cdc-48.2 (Transitional endoplasmic reticulum ATPase homolog 2), Caenorhabditis elegans

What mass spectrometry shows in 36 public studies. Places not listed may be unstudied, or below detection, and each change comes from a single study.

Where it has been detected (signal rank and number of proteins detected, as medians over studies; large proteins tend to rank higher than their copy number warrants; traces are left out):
- embryo — #32 of 1900 (1 study)
- whole animal — #140 of 4300 (5 studies, 30 to 500)
- L4 larva — #170 of 3800 (2 studies, 140 to 210)
- whole organism — #250 of 4100 (6 studies, 110 to 2100)
- whole body — #270 of 4700 (9 studies, middle half 160 to 280)
- dauer larva — #240 of 3100 (1 study)
- larva — #300 of 3300 (1 study)
- young adult — #370 of 3000 (4 studies, 250 to 600)
- gonad — #460 of 2500 (1 study)
- intestine — #440 of 2100 (1 study)
- gravid adult — #570 of 3400 (1 study)
- whole body (Caenorhabditis elegans with Salmonella enterica) — #220 of 320 (1 study)
- adult worm — #640 of 2100 (1 study)
- whole worm — #540 of 1400 (1 study)
- germline — #440 of 720 (1 study)

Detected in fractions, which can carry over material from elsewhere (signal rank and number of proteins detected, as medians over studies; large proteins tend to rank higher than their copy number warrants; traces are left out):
- L4 larva, mitochondria — #220 of 5900 (1 study)
- whole-animal lysate, soluble fraction — #310 of 4000 (1 study)
- whole animal, polysomes — #290 of 2900 (1 study)
- whole animal, insoluble fraction — #430 of 3900 (1 study)
- whole-animal lysate, insoluble fraction — #400 of 2700 (1 study)

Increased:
- added Sip1 vs no added chaperone, in insoluble fraction of lysate from non-synchronized hsp-17 deletion Caenorhabditis elegans heated at 37 °C: 2× (n=4)

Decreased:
- adult day 5 vs adult day 1, in single whole adult Caenorhabditis elegans worms: 1.6× (n=11)
- daf-2(e1370) vs wild type, both at day 15 of adulthood, in whole adult C. elegans worms: 1.7× (n=4)

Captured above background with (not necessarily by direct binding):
- anti-Lys48-linked polyubiquitin IP vs anti-FLAG control IP, in immunoprecipitates from wild-type Caenorhabditis elegans at day 5 of adulthood: 2.8× (n=3)
- MSTR-1::TurboID pull-down vs wild-type N2 (no TurboID), in streptavidin pull-downs from L4-stage Caenorhabditis elegans worms grown on OP50 with biotin at 25 C: quantified only in MSTR-1 TurboID (n=3)